Proteins co-immunoprecipitated with splice-site mutant BCL7A from human HBL-1 lymphoma cells, compared with IgG control

BCL7A is a subunit of the SWI/SNF chromatin-remodelling complex. In diffuse large B-cell lymphoma, its most frequent mutational hotspot is the splice donor site of the first intron, which alters the amino-terminal part of the protein. BCL7A was immunoprecipitated from HBL-1 DLBCL cells carrying the mutant form, and the captured proteins were compared with those from a non-specific IgG control.

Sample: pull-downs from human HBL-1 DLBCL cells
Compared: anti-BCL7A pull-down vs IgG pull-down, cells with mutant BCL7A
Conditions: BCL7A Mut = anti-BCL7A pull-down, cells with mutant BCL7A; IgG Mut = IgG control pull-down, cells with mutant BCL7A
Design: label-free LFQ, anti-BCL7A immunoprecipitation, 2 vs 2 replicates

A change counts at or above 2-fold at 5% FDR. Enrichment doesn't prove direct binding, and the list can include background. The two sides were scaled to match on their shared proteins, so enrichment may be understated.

Of 915 proteins compared, 2 were enriched.

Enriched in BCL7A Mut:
BCL7A B-cell CLL/lymphoma 7 protein family member A	2500-fold, 2/2 agree
PAWR PRKC apoptosis WT1 regulator protein	460-fold, 2/2 agree

Apart from BCL7A itself, PAWR, a pro-apoptotic regulator, is strongly enriched. No SWI/SNF subunit passes the enrichment test with the mutant protein. This fits the study's finding that splice-site mutations prevent BCL7A from binding the complex.